# 13'-Carboxy-gamma-tocopherol

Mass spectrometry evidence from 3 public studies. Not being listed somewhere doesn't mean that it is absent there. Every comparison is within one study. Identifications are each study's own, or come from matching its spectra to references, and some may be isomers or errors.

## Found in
* larva (Danio rerio); 1 study
* fibroblasts (Homo sapiens); 1 study
* bone marrow-derived macrophages (Mus musculus); 1 study